# emb1129, 30S ribosomal protein S17, chloroplastic in Arabidopsis thaliana

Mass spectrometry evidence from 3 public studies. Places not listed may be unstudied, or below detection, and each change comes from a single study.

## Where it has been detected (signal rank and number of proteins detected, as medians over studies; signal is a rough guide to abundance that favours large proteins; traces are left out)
• mature pollen: rank 2400 of 3700 (1 study)
• seed: rank 4600 of 7800 (1 study)

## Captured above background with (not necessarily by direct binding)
• streptavidin pull-downs from 7-day-old Arabidopsis thaliana seedlings expressing TurboID-Venus-ROP6 vs streptavidin pull-downs from 7-day-old Arabidopsis thaliana seedlings expressing TurboID-YFP; TurboID-ROP6 pull-down vs TurboID-YFP alone, both mock-treated: 4.8-fold (n=3)